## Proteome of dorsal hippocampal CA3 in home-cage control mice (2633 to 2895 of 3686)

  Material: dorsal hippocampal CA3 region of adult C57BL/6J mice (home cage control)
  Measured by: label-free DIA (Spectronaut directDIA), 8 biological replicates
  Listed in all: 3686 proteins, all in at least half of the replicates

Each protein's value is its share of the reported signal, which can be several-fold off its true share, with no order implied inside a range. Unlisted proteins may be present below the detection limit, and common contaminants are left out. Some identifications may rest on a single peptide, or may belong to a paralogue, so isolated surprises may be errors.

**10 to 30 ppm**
  Aamdc (Mth938 domain-containing protein) [Q8R0P4]
  Abcb8 (Mitochondrial potassium channel ATP-binding subunit) [Q9CXJ4]
  Abcd3 (ATP-binding cassette sub-family D member 3) [P55096]
  Abhd10 (Palmitoyl-protein thioesterase ABHD10, mitochondrial) [Q6PE15]
  Abhd17b (Alpha/beta hydrolase domain-containing protein 17B) [Q7M759]
  Acadsb (Short/branched chain specific acyl-CoA dehydrogenase, mitochondrial) [Q9DBL1]
  Acot1 (Acyl-coenzyme A thioesterase 1) [O55137]
  Acot2 (Acyl-coenzyme A thioesterase 2, mitochondrial) [Q9QYR9]
  Acsf3 (Malonate--CoA ligase ACSF3, mitochondrial) [Q3URE1]
  Actl6b (Actin-like protein 6B) [Q99MR0]
  Acyp2 (Acylphosphatase-2) [P56375]
  Adck1 (AarF domain-containing protein kinase 1) [Q9D0L4]
  Adissp (Adipose-secreted signaling protein) [Q9D1K7]
  Ago2 (Protein argonaute-2) [Q8CJG0]
  Aida (Axin interactor, dorsalization-associated protein) [Q8C4Q6]
  Akr1b8 (Aldose reductase-related protein 2) [P45377]
  Amer2 (APC membrane recruitment protein 2) [Q8CCJ4]
  Ankfy1 (Rabankyrin-5) [Q810B6]
  Ankrd28 (Serine/threonine-protein phosphatase 6 regulatory ankyrin repeat subunit A) [Q505D1]
  Apba1 (Amyloid-beta A4 precursor protein-binding family A member 1) [B2RUJ5]
  Appl2 (DCC-interacting protein 13-beta) [Q8K3G9]
  Arhgap21 (Rho GTPase-activating protein 21) [Q6DFV3]
  Arhgap32 (Rho GTPase-activating protein 32) [Q811P8]
  Arhgap5 (Rho GTPase-activating protein 5) [P97393]
  Arhgef12 (Rho guanine nucleotide exchange factor 12) [Q8R4H2]
  Arih1 (E3 ubiquitin-protein ligase ARIH1) [Q9Z1K5]
  Armc1 (Armadillo repeat-containing protein 1) [Q9D7A8]
  Armc6 (Armadillo repeat-containing protein 6) [Q8BNU0]
  Asphd1 (Aspartate beta-hydroxylase domain-containing protein 1) [Q2TA57]
  Atg5 (Autophagy protein 5) [Q99J83]
  Atp13a1 (Endoplasmic reticulum transmembrane helix translocase) [Q9EPE9]
  Atp6ap1 (V-type proton ATPase subunit S1) [Q9R1Q9]
  Atp6ap2 (Renin receptor) [Q9CYN9]
  Atrn (Attractin) [Q9WU60]
  Bckdha (2-oxoisovalerate dehydrogenase subunit alpha, mitochondrial) [P50136]
  Bcl2l1 (Bcl-2-like protein 1) [Q64373]
  Bcs1l (Mitochondrial chaperone BCS1) [Q9CZP5]
  Birc6 (Dual E2 ubiquitin-conjugating enzyme/E3 ubiquitin-protein ligase BIRC6) [O88738]
  Blvrb (Flavin reductase (NADPH)) [Q923D2]
  Btbd17 (BTB/POZ domain-containing protein 17) [Q9DB72]
  C1qtnf4 (Complement C1q tumor necrosis factor-related protein 4) [Q8R066]
  Cacna1b (Voltage-dependent N-type calcium channel subunit alpha-1B) [O55017]
  Camk1 (Calcium/calmodulin-dependent protein kinase type 1) [Q91YS8]
  Camsap2 (Calmodulin-regulated spectrin-associated protein 2) [Q8C1B1]
  Carhsp1 (Calcium-regulated heat stable protein 1) [Q9CR86]
  Cbarp (Voltage-dependent calcium channel beta subunit-associated regulatory protein) [Q66L44]
  Ccdc92 (Coiled-coil domain-containing protein 92) [Q8VDN4]
  Cdc42ep4 (Cdc42 effector protein 4) [Q9JM96]
  Cdv3 (Protein CDV3) [Q4VAA2]
  Chgb (Secretogranin-1) [P16014]
  Chid1 (Chitinase domain-containing protein 1) [Q922Q9]
  Chm (Rab proteins geranylgeranyltransferase component A 1) [Q9QXG2]
  Cldn10 (Claudin-10) [Q9Z0S6]
  Clpb (Mitochondrial disaggregase) [Q60649]
  Coq6 (Ubiquinone biosynthesis monooxygenase COQ6, mitochondrial) [Q8R1S0]
  Cpne2 (Copine-2) [P59108]
  Cpox (Oxygen-dependent coproporphyrinogen-III oxidase, mitochondrial) [P36552]
  Ctnnbl1 (Beta-catenin-like protein 1) [Q9CWL8]
  Ctps2 (CTP synthase 2) [P70303]
  Cul4a (Cullin-4A) [Q3TCH7]
  Cyp51a1 (Lanosterol 14-alpha demethylase) [Q8K0C4]
  Dap3 (Small ribosomal subunit protein mS29) [Q9ER88]
  Ddhd2 (Triacylglycerol hydrolase DDHD2) [Q80Y98]
  Ddx42 (ATP-dependent RNA helicase DDX42) [Q810A7]
  Dhrs7b (Dehydrogenase/reductase SDR family member 7B) [Q99J47]
  Dhx30 (ATP-dependent RNA helicase DHX30) [Q99PU8]
  Dis3l2 (DIS3-like exonuclease 2) [Q8CI75]
  Dnal1 (Dynein axonemal light chain 1) [Q05A62]
  Dock10 (Dedicator of cytokinesis protein 10) [Q8BZN6]
  Dsp (Desmoplakin) [E9Q557]
  Dtymk (Thymidylate kinase) [P97930]
  Ecpas (Proteasome adapter and scaffold protein ECM29) [Q6PDI5]
  Eef1e1 (Eukaryotic translation elongation factor 1 epsilon-1) [Q9D1M4]
  Efr3a (Protein EFR3 homolog A) [Q8BG67]
  Eif2b2 (Translation initiation factor eIF2B subunit beta) [Q99LD9]
  Eif2b4 (Translation initiation factor eIF2B subunit delta) [Q61749]
  Eif2b5 (Translation initiation factor eIF2B subunit epsilon) [Q8CHW4]
  Eif3g (Eukaryotic translation initiation factor 3 subunit G) [Q9Z1D1]
  Elavl4 (ELAV-like protein 4) [Q61701]
  Elmo1 (Engulfment and cell motility protein 1) [Q8BPU7]
  Emc3 (ER membrane protein complex subunit 3) [Q99KI3]
  Emc7 (Endoplasmic reticulum membrane protein complex subunit 7) [Q9EP72]
  Eml1 (Echinoderm microtubule-associated protein-like 1) [Q05BC3]
  Enah (Protein enabled homolog) [Q03173]
  Erh (Enhancer of rudimentary homolog) [P84089]
  Erlec1 (Endoplasmic reticulum lectin 1) [Q8VEH8]
  Esyt2 (Extended synaptotagmin-2) [Q3TZZ7]
  F3 (Tissue factor) [P20352]
  Fam131b (Protein FAM131B) [Q3TY60]
  Fam91a1 (Protein FAM91A1) [Q3UVG3]
  Fbxo21 (F-box only protein 21) [Q8VDH1]
  Fbxo7 (F-box only protein 7) [Q3U7U3]
  Fdps (Farnesyl pyrophosphate synthase) [Q920E5]
  Fdxr (NADPH:adrenodoxin oxidoreductase, mitochondrial) [Q61578]
  Fgf1 (Fibroblast growth factor 1) [P61148]
  Fgg (Fibrinogen gamma chain) [Q8VCM7]
  Fmnl2 (Formin-like protein 2) [A2APV2]
  Fsd1l (FSD1-like protein) [Q8BYN5]
  Fxr1 (RNA-binding protein FXR1) [Q61584]
  Gabrb1 (Gamma-aminobutyric acid receptor subunit beta-1) [P50571]
  Galk1 (Galactokinase) [Q9R0N0]
  Galnt17 (Polypeptide N-acetylgalactosaminyltransferase 17) [Q7TT15]
  Gatm (Glycine amidinotransferase, mitochondrial) [Q9D964]
  Gba2 (Non-lysosomal glucosylceramidase) [Q69ZF3]
  Get4 (Golgi to ER traffic protein 4 homolog) [Q9D1H7]
  Gfod1 (Glucose-fructose oxidoreductase domain-containing protein 1) [Q3UHD2]
  Gid8 (Glucose-induced degradation protein 8 homolog) [Q9D7M1]
  Glb1 (Beta-galactosidase) [P23780]
  Gldc (Glycine dehydrogenase (decarboxylating), mitochondrial) [Q91W43]
  Golga7 (Golgin subfamily A member 7) [Q91W53]
  Gsdme (Gasdermin-E) [Q9Z2D3]
  Gstk1 (Glutathione S-transferase kappa 1) [Q9DCM2]
  Habp4 (Intracellular hyaluronan-binding protein 4) [Q9JKS5]
  Hace1 (E3 ubiquitin-protein ligase HACE1) [Q3U0D9]
  Haghl (Hydroxyacylglutathione hydrolase-like protein) [Q9DB32]
  Hddc2 (5'-deoxynucleotidase HDDC2) [Q3SXD3]
  Hdgfl3 (Hepatoma-derived growth factor-related protein 3) [Q9JMG7]
  Hdhd3 (Haloacid dehalogenase-like hydrolase domain-containing protein 3) [Q9CYW4]
  Hexa (Beta-hexosaminidase subunit alpha) [P29416]
  Hsdl2 (Hydroxysteroid dehydrogenase-like protein 2) [Q2TPA8]
  Hspa13 (Heat shock 70 kDa protein 13) [Q8BM72]
  Iba57 (Iron-sulfur cluster assembly factor IBA57, mitochondrial) [Q8CAK1]
  Igbp1 (Immunoglobulin-binding protein 1) [Q61249]
  Ilvbl (2-hydroxyacyl-CoA lyase 2) [Q8BU33]
  Inpp5f (Phosphatidylinositide phosphatase SAC2) [Q8CDA1]
  Ipo11 (Importin-11) [Q8K2V6]
  Kif3b (Kinesin-like protein KIF3B) [Q61771]
  Kifbp (KIF-binding protein) [Q6ZPU9]
  Kpna4 (Importin subunit alpha-3) [O35343]
  Lamtor3 (Ragulator complex protein LAMTOR3) [O88653]
  Lars2 (Probable leucine--tRNA ligase, mitochondrial) [Q8VDC0]
  Lgmn (Legumain) [O89017]
  Lman1 (Protein ERGIC-53) [Q9D0F3]
  Lpcat1 (Lysophosphatidylcholine acyltransferase 1) [Q3TFD2]
  Lpcat4 (Lysophospholipid acyltransferase LPCAT4) [Q6NVG1]
  Lrrc8c (Volume-regulated anion channel subunit LRRC8C) [Q8R502]
  Lsm2 (U6 snRNA-associated Sm-like protein LSm2) [O35900]
  Lyrm4 (LYR motif-containing protein 4) [Q8K215]
  Lysmd2 (LysM and putative peptidoglycan-binding domain-containing protein 2) [Q9D7V2]
  Magi3 (Membrane-associated guanylate kinase, WW and PDZ domain-containing protein 3) [Q9EQJ9]
  Marchf5 (E3 ubiquitin-protein ligase MARCHF5) [Q3KNM2]
  Mast3 (Microtubule-associated serine/threonine-protein kinase 3) [Q3U214]
  Matk (Megakaryocyte-associated tyrosine-protein kinase) [P41242]
  Metap1 (Methionine aminopeptidase 1) [Q8BP48]
  Metap2 (Methionine aminopeptidase 2) [O08663]
  Mettl26 (Methyltransferase-like 26) [Q9DCS2]
  Miga2 (Mitoguardin 2) [Q8BK03]
  Minpp1 (Multiple inositol polyphosphate phosphatase 1) [Q9Z2L6]
  Mix23 (Protein MIX23) [Q8R3Q6]
  Mlst8 (Target of rapamycin complex subunit LST8) [Q9DCJ1]
  Mri1 (Methylthioribose-1-phosphate isomerase) [Q9CQT1]
  Mrpl23 (Large ribosomal subunit protein uL23m) [O35972]
  Mrps2 (Small ribosomal subunit protein uS2m) [Q924T2]
  Mrps7 (Small ribosomal subunit protein uS7m) [Q80X85]
  Mtmr12 (Myotubularin-related protein 12) [Q80TA6]
  Ncoa5 (Nuclear receptor coactivator 5) [Q91W39]
  Ndel1 (Nuclear distribution protein nudE-like 1) [Q9ERR1]
  Nlrx1 (NLR family member X1) [Q3TL44]
  Nsdhl (Sterol-4-alpha-carboxylate 3-dehydrogenase, decarboxylating) [Q9R1J0]
  Nt5m (5'(3')-deoxyribonucleotidase, mitochondrial) [Q8VCE6]
  Osbpl2 (Oxysterol-binding protein-related protein 2) [Q8BX94]
  Osbpl8 (Oxysterol-binding protein-related protein 8) [B9EJ86]
  Ostf1 (Osteoclast-stimulating factor 1) [Q62422]
  Pbdc1 (Protein PBDC1) [Q9D0B6]
  Pcbp3 (Poly(rC)-binding protein 3) [P57722]
  Pcsk2 (Neuroendocrine convertase 2) [P21661]
  Pde12 (2',5'-phosphodiesterase 12) [Q3TIU4]
  Pex11b (Peroxisomal membrane protein 11B) [Q9Z210]
  Pgs1 (CDP-diacylglycerol--glycerol-3-phosphate 3-phosphatidyltransferase, mitochondrial) [Q8BHF7]
  Phaf1 (Phagosome assembly factor 1) [Q922R1]
  Pigk (GPI-anchor transamidase) [Q9CXY9]
  Pigs (GPI-anchor transamidase component PIGS) [Q6PD26]
  Pik3r2 (Phosphatidylinositol 3-kinase regulatory subunit beta) [O08908]
  Pomgnt2 (Protein O-linked-mannose beta-1,4-N-acetylglucosaminyltransferase 2) [Q8BW41]
  Ppp1r14a (Protein phosphatase 1 regulatory subunit 14A) [Q91VC7]
  Ppp1r1a (Protein phosphatase 1 regulatory subunit 1A) [Q9ERT9]
  Ppp2r2d (Serine/threonine-protein phosphatase 2A 55 kDa regulatory subunit B delta isoform) [Q925E7]
  Prepl (Prolyl endopeptidase-like) [Q8C167]
  Prkab2 (5'-AMP-activated protein kinase subunit beta-2) [Q6PAM0]
  Prkag2 (5'-AMP-activated protein kinase subunit gamma-2) [Q91WG5]
  Psme2 (Proteasome activator complex subunit 2) [P97372]
  Ptges2 (Prostaglandin E synthase 2) [Q8BWM0]
  Ptpra (Receptor-type tyrosine-protein phosphatase alpha) [P18052]
  Q8C3W1 (Uncharacterized protein C1orf198 homolog)
  Q9D9H8 (Mitochondrial protein C2orf69 homolog)
  Rab24 (Ras-related protein Rab-24) [P35290]
  Rab2b (Ras-related protein Rab-2B) [P59279]
  Rab31 (Ras-related protein Rab-31) [Q921E2]
  Rab3ip (Rab-3A-interacting protein) [Q68EF0]
  Rab9b (Ras-related protein Rab-9B) [Q8BHH2]
  Rad23a (UV excision repair protein RAD23 homolog A) [P54726]
  Ralgapa1 (Ral GTPase-activating protein subunit alpha-1) [Q6GYP7]
  Ralgapb (Ral GTPase-activating protein subunit beta) [Q8BQZ4]
  Rap2c (Ras-related protein Rap-2c) [Q8BU31]
  Rapgefl1 (Rap guanine nucleotide exchange factor-like 1) [Q68EF8]
  Rbm25 (RNA-binding protein 25) [B2RY56]
  Rbp1 (Retinol-binding protein 1) [Q00915]
  Rcc2 (Protein RCC2) [Q8BK67]
  Rdh11 (Retinol dehydrogenase 11) [Q9QYF1]
  Retreg2 (Reticulophagy regulator 2) [Q6NS82]
  Rgs10 (Regulator of G-protein signaling 10) [Q9CQE5]
  Rnf126 (E3 ubiquitin-protein ligase RNF126) [Q91YL2]
  Rnf214 (RING finger protein 214) [Q8BFU3]
  RO60 (RNA-binding protein Ro60) [O08848]
  Rp2 (Protein XRP2) [Q9EPK2]
  Rpl22l1 (Ribosomal protein eL22-like 1) [Q9D7S7]
  Rpl29 (Large ribosomal subunit protein eL29) [P47915]
  Rps27a (Ubiquitin-ribosomal protein eS31 fusion protein) [P62983]
  Rtn4rl2 (Reticulon-4 receptor-like 2) [Q7M6Z0]
  Rundc3a (RUN domain-containing protein 3A) [O08576]
  Scarb2 (Lysosome membrane protein 2) [O35114]
  Sec23ip (SEC23-interacting protein) [Q6NZC7]
  Seh1l (Nucleoporin SEH1) [Q8R2U0]
  Selenoo (Protein adenylyltransferase SelO, mitochondrial) [Q9DBC0]
  Sephs1 (Selenide, water dikinase 1) [Q8BH69]
  Serpine2 (Glia-derived nexin) [Q07235]
  Sestd1 (SEC14 domain and spectrin repeat-containing protein 1) [Q80UK0]
  Sh2d5 (SH2 domain-containing protein 5) [Q8JZW5]
  Shmt2 (Serine hydroxymethyltransferase, mitochondrial) [Q9CZN7]
  Sipa1l1 (Signal-induced proliferation-associated 1-like protein 1) [Q8C0T5]
  Sipa1l3 (Signal-induced proliferation-associated 1-like protein 3) [G3X9J0]
  Slc30a9 (Proton-coupled zinc antiporter SLC30A9, mitochondrial) [Q5IRJ6]
  Smu1 (WD40 repeat-containing protein SMU1) [Q3UKJ7]
  Snf8 (Vacuolar-sorting protein SNF8) [Q9CZ28]
  Snx30 (Sorting nexin-30) [Q8CE50]
  Sqstm1 (Sequestosome-1) [Q64337]
  Srp14 (Signal recognition particle 14 kDa protein) [P16254]
  Srprb (Signal recognition particle receptor subunit beta) [P47758]
  Stk24 (Serine/threonine-protein kinase 24) [Q99KH8]
  Stk38l (Serine/threonine-protein kinase 38-like) [Q7TSE6]
  Stx16 (Syntaxin-16) [Q8BVI5]
  Syne1 (Nesprin-1) [Q6ZWR6]
  Synrg (Synergin gamma) [Q5SV85]
  Taok1 (Serine/threonine-protein kinase TAO1) [Q5F2E8]
  Taok2 (Serine/threonine-protein kinase TAO2) [Q6ZQ29]
  Tbca (Tubulin-specific chaperone A) [P48428]
  Tbcd (Tubulin-specific chaperone D) [Q8BYA0]
  Tenm2 (Teneurin-2) [Q9WTS5]
  Tgm2 (Protein-glutamine gamma-glutamyltransferase 2) [P21981]
  Thrap3 (Thyroid hormone receptor-associated protein 3) [Q569Z6]
  Tmx3 (Protein disulfide-isomerase TMX3) [Q8BXZ1]
  Tnpo1 (Transportin-1) [Q8BFY9]
  Tnpo3 (Transportin-3) [Q6P2B1]
  Tpm4 (Tropomyosin alpha-4 chain) [Q6IRU2]
  Trappc11 (Trafficking protein particle complex subunit 11) [B2RXC1]
  Tsc1 (Hamartin) [Q9EP53]
  Tstd3 (Thiosulfate sulfurtransferase/rhodanese-like domain-containing protein 3) [Q9D0B5]
  Ttc19 (Tetratricopeptide repeat protein 19, mitochondrial) [Q8CC21]
  Ttc38 (Tetratricopeptide repeat protein 38) [A3KMP2]
  Txnrd2 (Thioredoxin reductase 2, mitochondrial) [Q9JLT4]
  Uap1l1 (UDP-N-acetylhexosamine pyrophosphorylase-like protein 1) [Q3TW96]
  Ube4b (Ubiquitin conjugation factor E4 B) [Q9ES00]
  Ubxn1 (UBX domain-containing protein 1) [Q922Y1]
  Usp47 (Ubiquitin carboxyl-terminal hydrolase 47) [Q8BY87]
  Vac14 (Protein VAC14 homolog) [Q80WQ2]
  Vps11 (Vacuolar protein sorting-associated protein 11 homolog) [Q91W86]
  Vps36 (Vacuolar protein-sorting-associated protein 36) [Q91XD6]
  Washc5 (WASH complex subunit 5) [Q8C2E7]
  Wdr26 (WD repeat-containing protein 26) [Q8C6G8]
  Xpnpep3 (Xaa-Pro aminopeptidase 3) [B7ZMP1]
  Xpo5 (Exportin-5) [Q924C1]
  Yif1b (Protein YIF1B) [Q9CX30]
  Zer1 (Protein zer-1 homolog) [Q80ZJ6]